**Equus caballus SIRT2 sirtuin 2 [ENSECAP00000020926]**

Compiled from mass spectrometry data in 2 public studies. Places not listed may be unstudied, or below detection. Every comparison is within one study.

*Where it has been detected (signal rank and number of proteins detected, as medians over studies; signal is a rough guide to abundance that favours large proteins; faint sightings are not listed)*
right atrium | rank 2100 of 4800 (1 study)
left atrium | rank 2000 of 4500 (1 study)
left ventricle | rank 2000 of 4500 (1 study)
superficial digital flexor tendon | rank 2200 of 4600 (1 study)
right ventricle | rank 2300 of 4600 (1 study)
common digital extensor tendon | rank 2200 of 3800 (1 study)
deep digital flexor tendon | rank 2400 of 3900 (1 study)